## CD630_12150 – Thiamine diphosphokinase in Clostridioides difficile

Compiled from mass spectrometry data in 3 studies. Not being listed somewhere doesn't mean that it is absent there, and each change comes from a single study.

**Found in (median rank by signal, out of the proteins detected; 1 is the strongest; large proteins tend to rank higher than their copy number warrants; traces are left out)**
• cultured cells — #760 of 1700 (2 studies)
• cultured cells (Clostridioides difficile with Agathobacter rectalis) — #840 of 1700 (1 study)

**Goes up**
• spores of Clostridioides difficile 630 vs vegetative cells of Clostridioides difficile 630 grown in culture; spores vs vegetative cells: 2.1× (n=3)